## ompC (Outer membrane pore protein 1b (Ibc)) in Klebsiella pneumoniae

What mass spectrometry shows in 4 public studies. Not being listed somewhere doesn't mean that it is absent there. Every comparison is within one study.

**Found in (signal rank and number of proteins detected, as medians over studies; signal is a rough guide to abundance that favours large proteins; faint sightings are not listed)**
  cultured cells | rank 390 of 1700 (3 studies, 12 to 1100)
  macrophages (Mus musculus with Cryptococcus neoformans with Klebsiella pneumoniae) | rank 3800 of 5800 (1 study)
  macrophages (Mus musculus with Klebsiella pneumoniae) | rank 4400 of 6400 (1 study)